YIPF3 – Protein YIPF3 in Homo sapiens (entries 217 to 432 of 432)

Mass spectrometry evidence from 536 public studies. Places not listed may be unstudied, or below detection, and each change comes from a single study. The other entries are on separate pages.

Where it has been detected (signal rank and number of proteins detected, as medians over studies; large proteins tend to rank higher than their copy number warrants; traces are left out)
• A-498 cells — rank 3900 of 7400 (1 study)
• pluripotent stem cells — rank 3400 of 5600 (1 study)
• 143B cells — rank 3000 of 4500 (1 study)
• lung microvascular endothelial cells — rank 3100 of 4600 (1 study)
• Merkel cell carcinoma xenograft tumor (Homo sapiens with Mus musculus) — rank 4700 of 11000 (1 study)
• T24 cells — rank 4000 of 7700 (2 studies, 3300 to 4700)
• glioblastoma cells — rank 4300 of 8700 (2 studies, 4000 to 4500)
• HEK293 cells — rank 3900 of 7200 (23 studies, middle half 3300 to 4500)
• synovial fibroblasts — rank 3500 of 6000 (1 study)
• NCI-H292 cells — rank 3500 of 6000 (1 study)
• VCaP cells — rank 3900 of 7100 (1 study)
• dermal lymphatic endothelial cells — rank 3100 of 4600 (1 study)
• WM239A cells — rank 3900 of 7200 (1 study)
• A549 cells — rank 4000 of 7500 (14 studies, middle half 3400 to 4400)
• HaCaT cells — rank 4200 of 8400 (3 studies, 4200 to 4500)
• HFFF-TERT fibroblasts (Homo sapiens with human cytomegalovirus) — rank 3500 of 5800 (1 study)
• SUM159PT cells — rank 3400 of 5600 (2 studies, 3400 to 3500)
• iPSC-derived cortical neurons — rank 3400 of 5500 (2 studies, 2800 to 4000)
• peripheral blood leukemia cells — rank 3500 of 5600 (2 studies, 3100 to 3800)
• OVCAR-8 cells — rank 3700 of 6300 (2 studies, 3600 to 3700)
• MIA PaCa-2 cells — rank 3800 of 6800 (3 studies, 3200 to 4200)
• MM.1S cells — rank 3900 of 6900 (4 studies, 3400 to 5000)
• HMy2.C1R cells — rank 4100 of 7700 (1 study)
• Capan-2 cells — rank 3300 of 4900 (1 study)
• granulosa cells — rank 3200 of 4600 (1 study)
• neural stem cells — rank 4300 of 8400 (2 studies, 2900 to 5700)
• HMC3 cells — rank 4200 of 8100 (2 studies, 3000 to 5400)
• SEM cells — rank 4200 of 8100 (1 study)
• SK-N-BE(2)-C cells — rank 3200 of 4700 (1 study)
• SaOS-2 cells — rank 3900 of 7000 (1 study)
• KM12L4a cells — rank 3600 of 5600 (1 study)
• foreskin fibroblasts — rank 3300 of 4800 (1 study)
• LP-1 cells — rank 4300 of 8100 (1 study)
• EA.hy926 cells — rank 4200 of 7900 (2 studies, 3600 to 4800)
• HFF-1 cells — rank 4000 of 7200 (2 studies, 3400 to 4600)
• HaCaT cells (Homo sapiens with Human alphaherpesvirus 1) — rank 3900 of 6600 (1 study)
• SK-N-BE(2) cells — rank 4200 of 7600 (1 study)
• SW620 cells — rank 4000 of 6800 (3 studies, 3400 to 4900)
• RKO cells — rank 3800 of 6300 (2 studies, 3100 to 4500)
• PNT1A cells — rank 3500 of 5300 (1 study)
• NCI-H929 cells — rank 4400 of 8500 (1 study)
• HEK293T cells — rank 3900 of 6400 (12 studies, middle half 3400 to 4300)
• BEAS-2B cells — rank 3500 of 5200 (2 studies, 1700 to 5300)
• cerebral organoids — rank 4100 of 7300 (2 studies, 3600 to 4600)
• dermal microvascular endothelial cells — rank 3900 of 6500 (1 study)
• DKFZ-BT66 cells — rank 3700 of 5700 (1 study)
• N/TERT-1 keratinocytes — rank 4100 of 6900 (1 study)
• esophagus — rank 3800 of 6000 (1 study)
• liver spheroids — rank 3800 of 5900 (1 study)
• iPSC-derived astrocytes (Homo sapiens with JC polyomavirus) — rank 4300 of 7600 (1 study)
• LS180 cells — rank 5100 of 11000 (1 study)
• HEL cells — rank 3600 of 5500 (1 study)
• craniopharyngioma — rank 3600 of 5300 (1 study)
• induced pluripotent stem cells — rank 4400 of 7800 (8 studies, middle half 3800 to 5000)
• 1BR3-hTERT cells — rank 4200 of 7400 (1 study)
• SKOV3-IP1 cells — rank 4000 of 6300 (1 study)
• neural progenitor cells — rank 4300 of 7500 (2 studies, 3600 to 5000)
• enteroids — rank 4000 of 6300 (1 study)
• DKFZ-BT40 cells — rank 3800 of 5600 (1 study)
• A549 cells (Homo sapiens with Influenza B virus) — rank 3700 of 5300 (1 study)
• lung — rank 4700 of 8800 (3 studies, 4000 to 6200)
• ovarian tumor — rank 4300 of 7300 (3 studies, 3500 to 5000)
• Huh7 cells (Homo sapiens with MERS coronavirus) — rank 4200 of 6900 (1 study)
• MCF7 and T47D cells — rank 4400 of 7400 (1 study)
• differentiated neural progenitor cells — rank 3900 of 5900 (1 study)
• iPSC-derived neural cells — rank 4600 of 8300 (1 study)
• urothelial cells — rank 4400 of 7500 (1 study)
• iPSC-derived microglia — rank 4200 of 6700 (2 studies)
• germinal vesicle oocytes — rank 4000 of 6000 (1 study)
• urothelial cells (Homo sapiens with BK polyomavirus) — rank 4500 of 7500 (1 study)
• melanoma cells — rank 4400 of 7400 (1 study)
• leukemic stem/progenitor cells — rank 4600 of 7800 (1 study)
• HFFF-TERT fibroblasts (Homo sapiens with Vaccinia virus) — rank 4300 of 6900 (2 studies, 4000 to 4500)
• OCI-Ly1 cells — rank 4600 of 7900 (1 study)
• THP-1 macrophages (Homo sapiens with Vaccinia virus) — rank 4400 of 7200 (1 study)
• RC-K8 cells — rank 4700 of 7800 (1 study)
• LS1034 cells — rank 4700 of 7900 (1 study)
• microglia — rank 4500 of 7200 (1 study)
• KBM-7 cells — rank 4600 of 7500 (1 study)
• medulloblastoma — rank 4500 of 7200 (1 study)
• AML cells — rank 4400 of 6600 (1 study)
• QBI-293 cells — rank 4500 of 7000 (1 study)
• fibroblasts (Homo sapiens with human cytomegalovirus) — rank 4400 of 6600 (1 study)
• OPM-2 cells — rank 4900 of 8100 (1 study)
• MEG-01 cells — rank 4600 of 7300 (2 studies, 4500 to 4800)
• breast — rank 4600 of 7300 (1 study)
• NCI-H1975 cells — rank 4900 of 7900 (1 study)
• mobilized peripheral blood CD34+ cells — rank 5000 of 8300 (1 study)
• induced neurons — rank 4800 of 7600 (3 studies, 3600 to 6700)
• renal proximal tubular epithelial cells — rank 4800 of 7500 (1 study)
• thoracic aorta — rank 4600 of 6800 (1 study)
• fibroblasts (Homo sapiens with Human betaherpesvirus 5) — rank 4700 of 6900 (1 study)
• NCI-H1568 cells — rank 4800 of 7200 (1 study)
• A549-hACE2 cells — rank 4600 of 6700 (1 study)
• iPSC-derived cardiac cells — rank 4700 of 6800 (1 study)
• breast tumor — rank 4600 of 6700 (1 study)
• HEK293 Flp-In cells — rank 5300 of 8400 (1 study)
• JJN-3 cells — rank 5300 of 8400 (1 study)
• renal proximal tubular epithelial cells (Homo sapiens with BK polyomavirus) — rank 5000 of 7500 (1 study)
• GAMG cells — rank 5100 of 7400 (1 study)
• iPSC-derived neuronal cells — rank 5300 of 7600 (1 study)
• embryoid bodies — rank 6100 of 9500 (1 study)
• head and neck squamous cell carcinoma tumor — rank 6400 of 9200 (1 study)

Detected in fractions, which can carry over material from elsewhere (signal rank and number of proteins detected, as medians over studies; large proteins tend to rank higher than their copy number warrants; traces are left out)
• P493-6 cells, membranes — rank 260 of 2700 (1 study)
• HEK293 cells, culture medium — rank 300 of 2500 (1 study)
• MDA-MB-231 cells, membranes — rank 430 of 4300 (1 study)
• Kelly cells, plasma membrane — rank 480 of 3400 (1 study)
• rhabdomyosarcoma cells, membranes — rank 560 of 4500 (1 study)
• SW480 cells, culture medium — rank 600 of 5100 (1 study)
• MRC-5 cells, membranes — rank 460 of 2800 (1 study)
• SK-N-AS cells, plasma membrane — rank 610 of 4400 (1 study)
• lung, extracellular vesicles — rank 430 of 1800 (1 study)
• HEK293T cells, lysosomes — rank 560 of 2600 (1 study)
• myoblasts, membranes — rank 620 of 3000 (1 study)
• Expi293F cells, extracellular vesicles — rank 620 of 2900 (1 study)
• NGP cells, plasma membrane — rank 880 of 5500 (1 study)
• ARPE-19 cells, early endosomes — rank 630 of 2600 (1 study)
• IMR-90 cells, soluble fraction — rank 1100 of 7100 (1 study)
• LS1034 cells, culture medium — rank 1000 of 5700 (1 study)
• IMR-5 cells, plasma membrane — rank 930 of 4500 (1 study)
• SK-N-BE(2)-C cells, plasma membrane — rank 1000 of 4900 (1 study)
• plasma cells, cell surface — rank 870 of 3500 (1 study)
• SHEP21N cells, membranes — rank 840 of 3200 (1 study)
• neuroblastoma xenograft, plasma membrane — rank 990 of 4300 (1 study)
• glioblastoma cells, mitochondria-associated membranes — rank 1300 of 7500 (1 study)
• NLF cells, plasma membrane — rank 1100 of 4300 (1 study)
• A549 cells, early endosomes (Homo sapiens with Influenza A virus) — rank 1400 of 7400 (1 study)
• SH-SY5Y cells, plasma membrane — rank 1100 of 4600 (1 study)
• HEK293 cells, mitochondria — rank 1100 of 4400 (2 studies, 320 to 1900)
• NB-EBC1 cells, plasma membrane — rank 1200 of 5000 (1 study)
• NBL-S cells, plasma membrane — rank 1400 of 4800 (1 study)

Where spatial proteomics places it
• Golgi apparatus — U2OS cells, MRC-5 cells, fibroblasts, THP-1 cells, iNeurons, CFBE41o- cells
• golgi apparatus — Flp-In 293 cells, liver, HEK293 cells, SGBS adipocytes, THP-1 cells, CFBE41o- cells

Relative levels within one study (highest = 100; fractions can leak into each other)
• HCC1419 cells 100, MCF7 cells 79, BT-20 cells 73, T47D cells 64, down to CAL-51 cells 50
• hepatic stellate cells 100, hepatocytes 76, liver sinusoidal endothelial cells 33, Kupffer cells 11
• foreskin fibroblasts 100, embryoid bodies 72, embryonic stem cells 58
• SNU-387 cells 100, HepG2 cells 70, PLC/PRF/5 cells 68, SNU-182 cells 59, down to HLF cells 35
• AsPC-1 cells 100, PANC-1 cells 45, HPAC cells 17, Panc 10.05 cells 16, down to MIA PaCa-2 cells 1
• SNU-387 cells 100, HepG2 cells 70, PLC/PRF/5 cells 69, SNU-182 cells 59, down to HLF cells 35
• CaOV3 cells 100, NIH:OVCAR-3 cells 61, OVSAHO cells 57, ES-2 cells 56, down to JHOC-5 cells 38
• fractions of HEK293T cells: REEP5-positive ER membrane vesicles 100, microsomes 31, whole 27

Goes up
• surgically resected breast tissue from patients with triple-negative breast cancer | triple-negative breast tumor vs matched adjacent non-tumor tissue | 1.9-fold (n=9)
• brain microvessels isolated from post-mortem human cortex | development group (neonates and infants) vs children and adults | 2.1-fold (n=10)
• primary human coronary artery endothelial cells cultured for 7 days | 1% O2 vs 20% O2 for 7 days | 1.7-fold (n=5)
• cultured human cells | covalent PIN1 inhibitor CL41 vs DMSO | 1.4-fold (n=2)
• human HEK293T cells | chronic heat stress 39 °C for 4 days vs 37 °C, Hsp90α knockout | 1.5-fold (n=3)
• human HEK293T cells | chronic heat stress 39 °C for 4 days vs 37 °C, Hsp90β knockout | 1.6-fold (n=3)
• lysosomes purified from human HEK293T cells | LYSET knockout vs wild type | 2.1-fold (n=3)
• human HepG2 cells | simvastatin (25 µM, 48 h) vs vehicle control | quantified only in simvastatin (n=3, technical repeats)
• human HT-29 colorectal adenocarcinoma cells | 50 µM mitragynine (24 h) vs DMSO vehicle | 1.9-fold (n=5)
• induced hepatocytes differentiated from human iPSCs in culture vs human induced pluripotent stem cells | induced hepatocytes vs iPSCs, both control | 1.6-fold (n=5)
• H9 human embryonic stem cells differentiating into induced neurons by NGN2 induction | day 1 vs day 0 of neuronal differentiation | 1.3-fold (n=2)
• human H9 embryonic stem cell-derived induced neurons at day 20 of differentiation | ATG12 knockout vs wild type | 2-fold (n=4)
• human induced pluripotent stem cells differentiated into keratinocytes in culture | day 17 of differentiation vs day 0 | 1.6-fold (n=5)
• human NGN3-inducible iPSC-derived neurons (NGN3m line) differentiated in culture | day 5 vs day 0 of doxycycline-induced NGN3 differentiation | 1.5-fold (n=3)
• human Ff-I01 iPSCs differentiated into hepatocyte-like cells in 2D culture | day 7 of differentiation vs day 0 iPSCs | 1.5-fold (n=3)
• human Ff-I01 iPSCs differentiated into hepatocyte-like cells in 2D culture | day 9 of differentiation vs day 0 iPSCs | 1.4-fold (n=3)
• human Ff-I01 iPSCs differentiated into hepatocyte-like cells in 2D culture | day 11 of differentiation vs day 0 iPSCs | 1.6-fold (n=3)
• human Ff-I01 iPSCs differentiated into hepatocyte-like cells in 2D culture | day 13 of differentiation vs day 0 iPSCs | 2.9-fold (n=3); this study has 2 more such comparisons
• lysosomes isolated by Lyso-IP from human K562 CRISPRi cells (total lysosomal extract) | ATP6V1E1 knockdown vs non-targeting control | 3.2-fold (n=3)
• liver tissue from patients with hepatocellular carcinoma | hepatocellular carcinoma tumor vs adjacent non-tumor tissue | 1.7-fold (n=124)
• immune cell-depleted cell pellets (tumor, hepatocyte and stromal cells) from liver tissue of patients with hepatocellular carcinoma | hepatocellular carcinoma tumor vs adjacent non-tumorous liver | 2.2-fold (n=29)
• human LNCaP cells grown in charcoal-stripped serum medium | 10 nM R1881 vs ethanol vehicle | 1.6-fold (n=3)
• membrane proteins from human lung adenocarcinoma cell lines | CL1-5 cell line vs CL1-0 cell line | 1.9-fold (n=3)
• human MCF10A cells | TGF-β1 (10 days) vs untreated | 1.5-fold (n=2)
• human MDA-MB-231 triple-negative breast cancer cells | radioresistant vs parental (radiosensitive) | 1.5-fold (n=3)
• human OCI-Ly8 diffuse large B cell lymphoma cells | DOT1L inhibitor plus EZH2 inhibitor vs DMSO | 1.6-fold (n=4)
• human OMM2.5 uveal melanoma cells expressing Cas9 with a doxycycline-inducible CDS2 sgRNA | doxycycline-induced CDS2 knockout vs DMSO vehicle | 1.6-fold (n=3)
• human OVCAR-8 ovarian cancer cells | ATG9A knockout vs sgGAL4 control | 1.6-fold (n=3)
• human pancreatic ductal adenocarcinoma cells | JWJ-01-306 (5 days) vs DMSO | 1.8-fold (n=3)
• pancreatic cells differentiated in vitro from human embryonic stem cell line HUES8 | day 59 duct-like organoids vs day 13 pancreatic progenitors | 1.5-fold (n=3)
• human SH-SY5Y neuroblastoma cells | differentiated vs undifferentiated, wild type | 1.8-fold (n=3)
• human SH-SY5Y neuroblastoma cells | retinoic acid in 10% FBS for 6 days vs undifferentiated | 1.7-fold (n=3)
• human SH-SY5Y neuroblastoma cells | retinoic acid in 3% FBS for 6 days vs undifferentiated | 1.7-fold (n=3)
• small extracellular vesicles from human triple-negative breast cancer cells | chloroquine vs untreated | 1.3-fold (n=3)
• human VCaP prostate cancer cells after 2 days in hormone-deprived medium | 1 nM R1881 for 28 h vs DMSO | 1.5-fold (n=3)

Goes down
• human A549 cells | PR8 wild-type influenza A virus infection vs mock | 1.5-fold (n=6)
• human C3A hepatocellular carcinoma cells | 3D culture vs 2D culture | 1.7-fold (n=3)
• embryoid bodies differentiated from human hi12 iPSCs vs human hi12 induced pluripotent stem cells | embryoid bodies vs iPSCs | 1.5-fold (n=3)
• human FreeStyle 293-F (HEK293) suspension cells | AAV5 triple transfection (72 h) vs mock transfection | 1.6-fold (n=3)
• human HEK293 cells | BI03058451 (1 µM, 24 h) vs DMSO | 1.4-fold (n=3)
• human HEK293 cells | cycloheximide (100 µg/ml, 24 h) vs DMSO | 1.6-fold (n=3)
• human HEK293 cells | CC-885 (1 µM, 24 h) vs DMSO | 1.4-fold (n=3)
• hepatic progenitor cells (day 9 of differentiation) derived from human embryonic stem cells | HNF4A DNA-binding domain deletion vs wild type, at day 9 | 1.7-fold (n=4)
• immature hepatocytes (day 16 of differentiation) derived from human embryonic stem cells | HNF4A DNA-binding domain deletion vs wild type, at day 16 | 1.5-fold (n=4)
• human iPSC-derived (KOLF2.1J) neurons differentiated for 21 days | H1N1 (MOI 5, 48 h) vs mock infection | 1.5-fold (n=3)
• immortalized human KM155C25 skeletal muscle satellite cells | differentiation day 1 (24 h) vs proliferating myoblasts (day -1) | 1.3-fold (n=3)
• human MCF7 breast cancer cells | miR-200c knockout vs wild type, both treated with 5 µM doxorubicin for 6 h | 1.8-fold (n=3)
• WHO grade I meningioma tumour tissue from patients | formalin-fixed paraffin-embedded vs fresh frozen preservation | 3-fold (n=8)
• human MM.1S multiple myeloma cells | E14 (1 µM, 18 h) vs DMSO | 1.5-fold (n=4)
• human MOLM-14 acute myeloid leukemia cells | 100 nM crenolanib vs DMSO control | 4.6-fold (n=3)
• human MOLM-14 acute myeloid leukemia cells | crenolanib plus HPI-1 combination vs DMSO control | 2.1-fold (n=3)
• urine of adult people | CKD stage 5 vs healthy controls | 2.5-fold (n=6)
• urine of adult people | CKD stage 5 vs CKD stage 1 | 2.7-fold (n=9)

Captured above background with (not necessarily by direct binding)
• anti-HA pull-downs from human A549 cells expressing HA-tagged viral proteins | HA-SARS-CoV-2 NSP6 pull-down vs control pull-down | quantified only in SARS2 NSP6 (n=4)
• Strep-Tactin pull-downs from human HEK293 Jump-In cells expressing Strep-HA tagged bait | SLC6A8 wild-type pull-down vs GFP alone | quantified only in SLC6A8 WT (n=2)
• GFP-Trap pull-downs from human HEK293 cells overexpressing EGFP-tagged constructs | EGFP-MAST1 truncation mast168 pull-down vs EGFP alone | quantified only in MAST1 trunc 168 (n=3)
• anti-FLAG pull-downs from human HEK293T cells | FLAG-GABARAPL1 pull-down vs control | quantified only in GABARAPL1 WT (n=2)
• lysosome immunoprecipitations from human 293T cells expressing tagged TMEM192 | TMEM192-3xHA vs TMEM192-2xFLAG IP, in parental cells | quantified only in PAR HA LysoIP (n=4)
• lysosome immunoprecipitations from human 293T cells expressing tagged TMEM192 | TMEM192-3xHA vs TMEM192-2xFLAG IP, in TECPR2 mutant cells | quantified only in MUT HA LysoIP (n=4)
• GFP-Trap pull-downs from human HEK293T cells transiently expressing split-Venus constructs | ARL6IP1-FAM134B heterodimer (V1-ARL6IP1/V2-FAM134B) pull-down vs Venus control | quantified only in Heterodimer (n=3)
• anti-GFP BiCAP pull-downs from human HEK293T cells co-expressing V1 and V2 constructs | FAM134B BiCAP pull-down vs control vector pull-down | quantified only in FAM134B (n=3)
• anti-GFP BiCAP pull-downs from human HEK293T cells co-expressing V1 and V2 constructs | FAM134B BiCAP pull-down vs control vector pull-down, both with Torin 1 | quantified only in FAM134B Torin (n=3)
• anti-FLAG pull-downs from human HEK293T cells co-expressing PLD3 and FICD | PLD3-FLAG pull-down vs untagged PLD3 control | quantified only in PLD3-FLAG bait (n=3)
• anti-GFP pull-downs from human MCF-7 cells expressing doxycycline-induced GFP-tagged proteins | GFP-LC3B pull-down vs GFP-3xFLAG alone | quantified only in LC3B (n=4)
• biotin-azide Neutravidin pull-downs of photo-crosslinked probe-labelled proteins from human SJSA-1 cells | OB-b3 probe (1 µM) vs null probe (20 µM) | quantified only in OB-b3 probe (n=4)
• anti-GFP pull-downs from human U2OS cells | GFP-FAM134B pull-down vs GFP alone | quantified only in FAM134B DMSO (n=3)
• anti-Cav-1 pull-downs from human XG-21 myeloma cells vs anti-IgG isotype control pull-downs from human XG-21 myeloma cells | Cav-1 pull-down vs IgG isotype control pull-down | quantified only in Cav-1 IP (n=5)

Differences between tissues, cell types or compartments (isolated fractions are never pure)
• Homo sapiens A549 cells | late vs early endosomes, infected without amphotericin B | 2.2-fold lower (n=3)
• Homo sapiens CD4+ T cells | membrane/organelle fraction vs cytosol, resting cells | 2.3-fold higher (n=3)
• Homo sapiens | foreskin fibroblasts vs H9 embryonic stem cells | 1.6-fold higher (n=3)
• Homo sapiens | foreskin fibroblasts vs HS980 embryonic stem cells | 1.7-fold higher (n=3)
• Homo sapiens foreskin fibroblasts | nuclear vs cytoplasmic fraction, mock-infected | 2.8-fold lower (n=3)
• Homo sapiens | HepG2 cells vs PH5CH hepatocytes | 1.6-fold higher (n=3)
• Homo sapiens | KURAMOCHI vs CAOV3 cells | 2.1-fold lower (n=6)

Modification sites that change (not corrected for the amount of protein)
• K86 ubiquitination (diGly remnant on lysine) (Q9GZM5): human SH-SY5Y cells | CCNF knockout vs wild type | 1.9-fold higher (n=4)